## NEDD8-activating enzyme E1 regulatory subunit AXL (AXL1) in Arabidopsis thaliana

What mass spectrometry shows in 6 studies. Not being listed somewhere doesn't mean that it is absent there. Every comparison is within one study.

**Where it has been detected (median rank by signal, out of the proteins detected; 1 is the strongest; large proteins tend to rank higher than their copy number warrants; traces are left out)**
- mature pollen  no. 2500 of 3700 (1 study)
- seed  no. 4100 of 7800 (1 study)
- seedling  no. 4200 of 6400 (2 studies, 4100 to 4300)

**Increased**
- nitrogen starvation vs control with nitrogen — Arabidopsis thaliana Col-0 plants — 2.2-fold (n=4)
- nitrogen starvation vs control with nitrogen, in atg7 knockout — Arabidopsis thaliana plants — 4.9-fold (n=4)
- nitrogen starvation vs control with nitrogen, in atg8 nine-gene mutant — Arabidopsis thaliana plants — 1.5-fold (n=4)

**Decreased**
- imbibed (48 h) vs after-ripened seeds, monosomal fraction — seeds of Arabidopsis thaliana accession Cvi-0 — 2.3-fold (n=3)